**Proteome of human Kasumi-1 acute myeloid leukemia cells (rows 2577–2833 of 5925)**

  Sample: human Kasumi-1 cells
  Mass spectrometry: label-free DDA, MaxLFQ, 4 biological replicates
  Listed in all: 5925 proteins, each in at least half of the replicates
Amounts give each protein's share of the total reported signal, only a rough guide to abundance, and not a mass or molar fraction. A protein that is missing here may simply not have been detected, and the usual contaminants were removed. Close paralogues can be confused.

gene_name	protein_id	share (ppm)	found_in
OARD1	Q9Y530	41	4/4
CWC15	Q9P013	41	4/4
ACAP2	Q15057	41	4/4
WAC	Q9BTA9	41	4/4
PALS2	Q9NZW5	41	4/4
CGGBP1	Q9UFW8	41	4/4
FKBP15	Q5T1M5	41	4/4
TRAPPC3	O43617	41	4/4
NARS2	Q96I59	41	4/4
CDC123	O75794	41	4/4
UBE2V2	Q15819	41	4/4
HACL1	Q9UJ83	41	4/4
SDHC	Q99643	41	4/4
DEF6	Q9H4E7	41	4/4
PTCD1	O75127	41	4/4
NRBP1	Q9UHY1	41	4/4
ZMYM4	Q5VZL5	41	4/4
MRPS31	Q92665	41	4/4
AKAP8L	Q9ULX6	41	4/4
RAB27A	P51159	41	4/4
MRPS26	Q9BYN8	41	4/4
IMPA1	P29218	41	4/4
THOC6	Q86W42	41	4/4
IL16	Q14005	41	4/4
CHLSN	Q9BRJ6	41	4/4
EXOSC9	Q06265	41	4/4
NGDN	Q8NEJ9	41	4/4
ORC3	Q9UBD5	41	4/4
POFUT1	Q9H488	41	4/4
HERC4	Q5GLZ8	41	4/4
SURF6	O75683	41	4/4
LSM3	P62310	41	4/4
NAA25	Q14CX7	40	4/4
NLE1	Q9NVX2	40	4/4
LYRM7	Q5U5X0	40	4/4
EP400	Q96L91	40	4/4
CISD1	Q9NZ45	40	4/4
ARHGEF7	Q14155	40	4/4
NAPG	Q99747	40	4/4
SNCA	P37840	40	4/4
NVL	O15381	40	4/4
ATXN2	Q99700	40	4/4
SUZ12	Q15022	40	4/4
CLPTM1	O96005	40	4/4
GLYR1	Q49A26	40	4/4
RDH11	Q8TC12	40	4/4
GFI1	Q99684	40	4/4
C19orf53	Q9UNZ5	40	4/4
ARIH1	Q9Y4X5	40	4/4
LSM12	Q3MHD2	40	4/4
QRICH1	Q2TAL8	40	4/4
ZC3H7A	Q8IWR0	40	4/4
GOLM1	Q8NBJ4	40	4/4
EHMT1	Q9H9B1	40	4/4
MRPS18B	Q9Y676	40	4/4
AGPAT5	Q9NUQ2	40	4/4
WIZ	O95785	40	4/4
NDUFV2	P19404	40	4/4
RAB4A	P20338	40	4/4
LSM14B	Q9BX40	40	4/4
NUDCD3	Q8IVD9	39	4/4
SAP30BP	Q9UHR5	39	4/4
PPWD1	Q96BP3	39	4/4
PHRF1	Q9P1Y6	39	3/4
FIP1L1	Q6UN15	39	4/4
TONSL	Q96HA7	39	4/4
TRMT1L	Q7Z2T5	39	4/4
LRRC8C	Q8TDW0	39	4/4
RTCA	O00442	39	4/4
ZNF451	Q9Y4E5	39	4/4
TOR3A	Q9H497	39	4/4
ORC2	Q13416	39	4/4
AGMAT	Q9BSE5	39	4/4
NHLRC2	Q8NBF2	39	4/4
ACOT13	Q9NPJ3	39	4/4
WASF2	Q9Y6W5	39	4/4
PRIM2	P49643	39	4/4
RPS6KB1	P23443	39	4/4
TOMM7	Q9P0U1	39	4/4
DRAP1	Q14919	39	4/4
DEPTOR	Q8TB45	39	4/4
OCIAD2	Q56VL3	39	4/4
HPF1	Q9NWY4	39	4/4
SMC5	Q8IY18	39	4/4
CKS1B	P61024	39	4/4
BCR	P11274	38	4/4
CKS2	P33552	38	4/4
SFSWAP	Q12872	38	4/4
ADPRS	Q9NX46	38	4/4
ZC3H13	Q5T200	38	4/4
SPG21	Q9NZD8	38	4/4
DPM3	Q9P2X0	38	4/4
STAT2	P52630	38	4/4
TP53RK	Q96S44	38	4/4
ZAP70	P43403	38	3/4
MSTO1	Q9BUK6	38	4/4
SPART	Q8N0X7	38	4/4
NOL8	Q76FK4	38	4/4
SPC24	Q8NBT2	38	4/4
CIP2A	Q8TCG1	38	4/4
WDR70	Q9NW82	38	4/4
ANAPC7	Q9UJX3	38	4/4
RTF2	Q9BY42	38	4/4
CSTF2	P33240	38	4/4
MLH1	P40692	38	4/4
ISOC2	Q96AB3	38	4/4
RER1	O15258	38	4/4
ACSL3	O95573	38	4/4
H1-0	P07305	38	4/4
MRPS35	P82673	38	4/4
GAMT	Q14353	38	4/4
THEM6	Q8WUY1	38	4/4
WIPF1	O43516	38	4/4
TTC27	Q6P3X3	38	4/4
DCUN1D1	Q96GG9	38	4/4
NUDT1	P36639	38	4/4
PSME3IP1	Q9GZU8	38	4/4
CDK4	P11802	38	4/4
NDRG1	Q92597	38	4/4
SFXN4	Q6P4A7	38	4/4
PARN	O95453	38	4/4
IKBKG	Q9Y6K9	37	4/4
IMP3	Q9NV31	37	4/4
ZNF22	P17026	37	4/4
FDXR	P22570	37	4/4
MAP7D3	Q8IWC1	37	4/4
KDELR1	P24390	37	4/4
GOLIM4	O00461	37	4/4
UBAP2	Q5T6F2	37	4/4
CA8	P35219	37	4/4
CELF1	Q92879	37	4/4
DDX55	Q8NHQ9	37	4/4
NOL7	Q9UMY1	37	4/4
ZEB2	O60315	37	4/4
BAG5	Q9UL15	37	4/4
ERGIC3	Q9Y282	37	4/4
TMSB15A/TMSB15B	P0CG34	37	3/4
MRPS6	P82932	37	4/4
MED1	Q15648	37	4/4
PSTPIP2	Q9H939	37	4/4
CNOT10	Q9H9A5	37	4/4
TTC4	O95801	37	4/4
RPRD1A	Q96P16	37	4/4
FNTA	P49354	37	4/4
FADD	Q13158	37	4/4
RAB32	Q13637	37	4/4
STXBP3	O00186	37	4/4
POLA1	P09884	37	4/4
MACROH2A2	Q9P0M6	37	4/4
AFG2A	Q8NB90	37	4/4
RHOT1	Q8IXI2	37	4/4
CNOT2	Q9NZN8	37	4/4
DNTTIP1	Q9H147	37	4/4
FHL3	Q13643	37	4/4
NOM1	Q5C9Z4	37	4/4
DTD1	Q8TEA8	37	4/4
EXOC8	Q8IYI6	37	4/4
CRLF3	Q8IUI8	37	4/4
BABAM2	Q9NXR7	37	4/4
KAT7	O95251	37	4/4
NDUFS8	O00217	37	4/4
FTL	P02792	36	4/4
TRIM33	Q9UPN9	36	4/4
TRMT5	Q32P41	36	4/4
TIMMDC1	Q9NPL8	36	4/4
PCNT	O95613	36	4/4
PAAF1	Q9BRP4	36	4/4
ARMC1	Q9NVT9	36	4/4
AKAP9	Q99996	36	4/4
IKBKB	O14920	36	4/4
VPS28	Q9UK41	36	4/4
COX15	Q7KZN9	36	4/4
HMBS	P08397	36	4/4
CROCC	Q5TZA2	36	4/4
LRWD1	Q9UFC0	36	4/4
OGFOD2	Q6N063	36	2/4
ZMYM2	Q9UBW7	36	4/4
GPATCH4	Q5T3I0	36	4/4
BUD31	P41223	36	4/4
RBM7	Q9Y580	36	4/4
EXOSC5	Q9NQT4	36	4/4
MRPS30	Q9NP92	36	4/4
TRAPPC8	Q9Y2L5	36	4/4
OS9	Q13438	36	4/4
PQBP1	O60828	36	4/4
ARFGAP1	Q8N6T3	36	4/4
HTT	P42858	36	4/4
PRPF38A	Q8NAV1	36	4/4
HIKESHI	Q53FT3	36	4/4
TNKS1BP1	Q9C0C2	36	4/4
FES	P07332	36	4/4
TM9SF4	Q92544	36	4/4
WDR26	Q9H7D7	36	4/4
BRK1	Q8WUW1	36	4/4
LRCH4	O75427	36	4/4
SH3GLB2	Q9NR46	36	4/4
MIA2	Q96PC5	36	4/4
NBN	O60934	36	4/4
IMP4	Q96G21	35	4/4
JMJD1C	Q15652	35	4/4
RBM42	Q9BTD8	35	4/4
SAAL1	Q96ER3	35	4/4
HLA-C	P10321	35	4/4
NMRAL1	Q9HBL8	35	4/4
SLC25A12	O75746	35	4/4
UBE4A	Q14139	35	4/4
PAXX	Q9BUH6	35	4/4
GPKOW	Q92917	35	4/4
PTER	Q96BW5	35	4/4
SPCS1	Q9Y6A9	35	4/4
ADD3	Q9UEY8	35	4/4
WDR37	Q9Y2I8	35	4/4
CDC23	Q9UJX2	35	4/4
SMC6	Q96SB8	35	4/4
CDC42BPA	Q5VT25	35	4/4
CARHSP1	Q9Y2V2	35	4/4
TIMM10	P62072	35	4/4
PPP1R2/PPP1R2B	P41236	35	4/4
STING1	Q86WV6	35	4/4
MECR	Q9BV79	35	4/4
TACO1	Q9BSH4	35	4/4
LRCH3	Q96II8	35	4/4
ACADS	P16219	35	4/4
THUMPD1	Q9NXG2	35	4/4
UTP25	Q68CQ4	35	4/4
MARS2	Q96GW9	35	4/4
TSG101	Q99816	35	4/4
TACC1	O75410	35	4/4
PPME1	Q9Y570	35	4/4
CASP6	P55212	35	4/4
PCBD1	P61457	35	4/4
CDK2	P24941	35	4/4
KIN	O60870	35	4/4
DNAJC19	Q96DA6	35	4/4
MCRIP1	C9JLW8	35	4/4
CALCOCO2	Q13137	35	4/4
PIK3C3	Q8NEB9	35	4/4
SMAD4	Q13485	35	4/4
TMED3	Q9Y3Q3	35	4/4
NDC80	O14777	35	4/4
FHIP2A	Q5W0V3	35	4/4
RCL1	Q9Y2P8	35	4/4
EIF4G3	O43432	35	4/4
AP2S1	P53680	35	4/4
PRKAG1	P54619	35	4/4
TIA1	P31483	35	4/4
NUP58	Q9BVL2	34	4/4
COIL	P38432	34	4/4
RNF214	Q8ND24	34	4/4
UAP1L1	Q3KQV9	34	4/4
LNPK	Q9C0E8	34	4/4
RDH13	Q8NBN7	34	4/4
GHITM	Q9H3K2	34	4/4
VAC14	Q08AM6	34	4/4
DRG2	P55039	34	4/4
STX4	Q12846	34	4/4
CFAP20	Q9Y6A4	34	4/4